## Plasmodium falciparum Small subunit rRNA processing factor, putative (PF3D7_1207100)

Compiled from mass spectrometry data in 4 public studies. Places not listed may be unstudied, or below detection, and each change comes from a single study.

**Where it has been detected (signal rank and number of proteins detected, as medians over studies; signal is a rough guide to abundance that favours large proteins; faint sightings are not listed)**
  gametocytes — #1300 of 4300 (1 study)
  cultured cells — #1500 of 3800 (2 studies, 1200 to 1900)
  asexual blood stage (Plasmodium falciparum with Homo sapiens) — #2100 of 5900 (1 study)
  cultured cells (Plasmodium falciparum with Homo sapiens) — #1700 of 2600 (1 study)

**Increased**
  Plasmodium falciparum IGP2 gametocytes in cultured human red blood cells | DPL deletion vs wild type, day 9 | 1.6x (n=4)